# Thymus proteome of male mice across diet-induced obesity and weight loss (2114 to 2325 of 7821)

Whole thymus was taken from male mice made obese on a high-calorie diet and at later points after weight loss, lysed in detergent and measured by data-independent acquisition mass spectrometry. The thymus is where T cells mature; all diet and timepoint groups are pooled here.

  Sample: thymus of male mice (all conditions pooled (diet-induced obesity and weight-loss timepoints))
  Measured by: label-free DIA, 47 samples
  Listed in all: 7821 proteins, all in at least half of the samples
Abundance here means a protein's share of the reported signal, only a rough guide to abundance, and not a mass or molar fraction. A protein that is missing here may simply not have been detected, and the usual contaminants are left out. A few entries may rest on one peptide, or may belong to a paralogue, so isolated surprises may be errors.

Hdhd2 [Q3UGR5]: 50 ppm; Ube2e1 [P52482]: 50 ppm; Ptpn11 [P35235]: 50 ppm; Shmt1 [P50431]: 50 ppm; Gcn1 [E9PVA8]: 50 ppm; Ankfy1 [Q810B6]: 50 ppm; Skic8 [Q9ERF3]: 50 ppm; Map4k1 [P70218]: 50 ppm; Map2k6 [P70236]: 50 ppm; Gbp2 [Q9Z0E6]: 50 ppm; Ncor1 [Q60974]: 50 ppm; Atp6v1f [Q9D1K2]: 50 ppm.
Acad10 [Q8K370]: 50 ppm; Ethe1 [Q9DCM0]: 50 ppm; Nudt5 [Q9JKX6]: 50 ppm; Aacs [Q9D2R0]: 50 ppm; Lyz1 [P17897]: 50 ppm; Qki [Q9QYS9]: 50 ppm; Vps4a [Q8VEJ9]: 50 ppm; Yes1 [Q04736]: 50 ppm; Pclaf [Q9CQX4]: 50 ppm; Scin [Q60604]: 50 ppm; Bach2 [P97303]: 50 ppm; Ctps1 [P70698]: 50 ppm.
Cpt1b [Q924X2]: 50 ppm; Rfc5 [Q9D0F6]: 50 ppm; Fundc2 [Q9D6K8]: 50 ppm; Gfpt2 [Q9Z2Z9]: 50 ppm; Cul3 [Q9JLV5]: 50 ppm; Sec63 [Q8VHE0]: 50 ppm; Bckdha [P50136]: 50 ppm; Sh3bp1 [P55194]: 49 ppm; Cdc40 [Q9DC48]: 49 ppm; F11r [O88792]: 49 ppm; Cd68 [P31996]: 49 ppm; Cnrip1 [Q5M8N0]: 49 ppm.
Ranbp3 [Q9CT10]: 49 ppm; Adk [P55264]: 49 ppm; Sympk [Q80X82]: 49 ppm; Igbp1 [Q61249]: 49 ppm; Mmut [P16332]: 49 ppm; Siglec12 [Q91Y57]: 49 ppm; Ppp5c [Q60676]: 49 ppm; Mapk14 [P47811]: 49 ppm; Ncapg2 [Q6DFV1]: 49 ppm; Actr1b [Q8R5C5]: 49 ppm; Mia2 [Q91ZV0]: 49 ppm; Ipo9 [Q91YE6]: 49 ppm.
Hmgcl [P38060]: 49 ppm; Cul2 [Q9D4H8]: 49 ppm; Ighg1 [P01868]: 49 ppm; Nedd4l [Q8CFI0]: 49 ppm; Col6a5 [A6H584]: 49 ppm; Txnrd3 [Q99MD6]: 49 ppm; Stk38 [Q91VJ4]: 49 ppm; Acss2 [Q9QXG4]: 49 ppm; Usp10 [P52479]: 49 ppm; Sqor [Q9R112]: 49 ppm; Fam98a [Q3TJZ6]: 49 ppm; Atp6v1d [P57746]: 49 ppm.
Pelp1 [Q9DBD5]: 49 ppm; Cnot2 [Q8C5L3]: 49 ppm; Trnt1 [Q8K1J6]: 49 ppm; Rprd1a [Q8VDS4]: 49 ppm; Cst3 [P21460]: 49 ppm; Cstf1 [Q99LC2]: 49 ppm; Prmt5 [Q8CIG8]: 49 ppm; Opa3 [Q505D7]: 49 ppm; Emc2 [Q9CRD2]: 49 ppm; Usp9x [P70398]: 48 ppm; Rcor1 [Q8CFE3]: 48 ppm; Nipsnap1 [O55125]: 48 ppm.
RtcA [Q9D7H3]: 48 ppm; Napg [Q9CWZ7]: 48 ppm; Max [P28574]: 48 ppm; Naxd [Q9CZ42]: 48 ppm; Srp14 [P16254]: 48 ppm; Cpsf2 [O35218]: 48 ppm; Lmf2 [Q8C3X8]: 48 ppm; Cmas [Q99KK2]: 48 ppm; Ablim1 [Q8K4G5]: 48 ppm; Ifitm3 [Q9CQW9]: 48 ppm; Lrch4 [Q921G6]: 48 ppm; Arhgef2 [Q60875]: 48 ppm.
Uqcr11 [Q9CPX8]: 48 ppm; Dhrs1 [Q99L04]: 48 ppm; Purb [O35295]: 48 ppm; Alg5 [Q9DB25]: 48 ppm; Xab2 [Q9DCD2]: 48 ppm; Cars1 [Q9ER72]: 48 ppm; Ppp1r2 [Q9DCL8]: 48 ppm; Cdc23 [Q8BGZ4]: 48 ppm; S100a9 [P31725]: 48 ppm; Itgb4 [A2A863]: 48 ppm; Hagh [Q99KB8]: 48 ppm; Gbe1 [Q9D6Y9]: 48 ppm.
Gmppb [Q8BTZ7]: 48 ppm; Ddx47 [Q9CWX9]: 48 ppm; Mrc1 [Q61830]: 48 ppm; Dnajb11 [Q99KV1]: 48 ppm; Srp68 [Q8BMA6]: 48 ppm; Bccip [Q9CWI3]: 48 ppm; Tbc1d15 [Q9CXF4]: 48 ppm; Kif2a [P28740]: 48 ppm; Aars1 [Q8BGQ7]: 48 ppm; Ago2 [Q8CJG0]: 48 ppm; Nckap1 [P28660]: 48 ppm; Srgap2 [Q91Z67]: 47 ppm.
Lztfl1 [Q9JHQ5]: 47 ppm; Crk [Q64010]: 47 ppm; Pcbd2 [Q9CZL5]: 47 ppm; Ap3d1 [O54774]: 47 ppm; Mgst1 [Q91VS7]: 47 ppm; Trappc6b [Q9D289]: 47 ppm; Trpc4/Trpc5 [Q9QUQ5]: 47 ppm; Ube2c [Q9D1C1]: 47 ppm; Prkar2b [P31324]: 47 ppm; Tm9sf3 [Q9ET30]: 47 ppm; Eif1 [P48024]: 47 ppm; Ppp3r1 [Q63810]: 47 ppm.
Engase [Q8BX80]: 47 ppm; Dpt [Q9QZZ6]: 47 ppm; Vps13c [Q8BX70]: 47 ppm; Mbd2 [Q9Z2E1]: 47 ppm; Xrcc6 [P23475]: 47 ppm; Zc3h15 [Q3TIV5]: 47 ppm; Tmem160 [Q9D938]: 47 ppm; Cggbp1 [Q8BHG9]: 47 ppm; Bola1 [Q9D8S9]: 47 ppm; P01851 (T-cell receptor beta-2 chain C region): 47 ppm; Cd3d [P04235]: 47 ppm; Cnot10 [Q8BH15]: 47 ppm.
Ap3b1 [Q9Z1T1]: 47 ppm; Eef1e1 [Q9D1M4]: 47 ppm; Oga [Q9EQQ9]: 47 ppm; Wdr43 [Q6ZQL4]: 47 ppm; Ppa2 [Q91VM9]: 47 ppm; Osgep [Q8BWU5]: 46 ppm; Trappc4 [Q9ES56]: 46 ppm; Eps15 [P42567]: 46 ppm; Irf3 [P70671]: 46 ppm; Brd4 [Q9ESU6]: 46 ppm; Luc7l3 [Q5SUF2]: 46 ppm; Strn3 [Q9ERG2]: 46 ppm.
Dcun1d1 [Q9QZ73]: 46 ppm; Cd8a [P01731]: 46 ppm; Kcnab1 [P63143]: 46 ppm; Snx9 [Q91VH2]: 46 ppm; Eml2 [Q7TNG5]: 46 ppm; Nup133 [Q8R0G9]: 46 ppm; Rbm26 [Q6NZN0]: 46 ppm; Ap2s1 [P62743]: 46 ppm; Brd3 [Q8K2F0]: 46 ppm; Ndufb1 [P0DN34]: 46 ppm; Tubg1 [P83887]: 46 ppm; Osbp [Q3B7Z2]: 46 ppm.
Pdcl3 [Q8BVF2]: 46 ppm; Phf5a [P83870]: 46 ppm; Maoa [Q64133]: 46 ppm; Erlin1 [Q91X78]: 46 ppm; Cdk9 [Q99J95]: 46 ppm; Rraga [Q80X95]: 46 ppm; Wdr77 [Q99J09]: 46 ppm; Abi3 [Q8BYZ1]: 46 ppm; Dnajc2 [P54103]: 46 ppm; Chd8 [Q09XV5]: 46 ppm; Dag1 [Q62165]: 45 ppm; Tsg101 [Q61187]: 45 ppm.
Acss1 [Q99NB1]: 45 ppm; Pycr3 [Q9DCC4]: 45 ppm; Mta1 [Q8K4B0]: 45 ppm; Rras2 [P62071]: 45 ppm; Diaph1 [O08808]: 45 ppm; Gstm3 [P19639]: 45 ppm; Scaf8 [Q6DID3]: 45 ppm; Ampd2 [Q9DBT5]: 45 ppm; Znf22 [Q9ERU3]: 45 ppm; As3mt [Q91WU5]: 45 ppm; Dmap1 [Q9JI44]: 45 ppm; Pon2 [Q62086]: 45 ppm.
Efl1 [Q8C0D5]: 45 ppm; Hdhd5 [Q91WM2]: 45 ppm; Slc66a3 [Q8C6U2]: 45 ppm; Ncoa5 [Q91W39]: 45 ppm; Nfkb1 [P25799]: 45 ppm; Rprd2 [Q6NXI6]: 45 ppm; Ergic1 [Q9DC16]: 45 ppm; Luc7l [Q9CYI4]: 45 ppm; Rab5b [P61021]: 45 ppm; Selenot [P62342]: 45 ppm; Coasy [Q9DBL7]: 45 ppm; Mbnl1 [Q9JKP5]: 45 ppm.
Zpr1 [Q62384]: 45 ppm; Prim1 [P20664]: 45 ppm; Ppil2 [Q9D787]: 45 ppm; Nfu1 [Q9QZ23]: 45 ppm; Rbms1 [Q91W59]: 45 ppm; Sltm [Q8CH25]: 45 ppm; Mtnd4 [P03911]: 45 ppm; Ptcd3 [Q14C51]: 44 ppm; Ppp2r5e [Q61151]: 44 ppm; Cltb [Q6IRU5]: 44 ppm; Gmds [Q8K0C9]: 44 ppm; Ublcp1 [Q8BGR9]: 44 ppm.
Aldh1a1 [P24549]: 44 ppm; Washc4 [Q3UMB9]: 44 ppm; Cox17 [P56394]: 44 ppm; Uba5 [Q8VE47]: 44 ppm; Nolc1 [E9Q5C9]: 44 ppm; Gusb [P12265]: 44 ppm; Hmgcs1 [Q8JZK9]: 44 ppm; Eif2b2 [Q99LD9]: 44 ppm.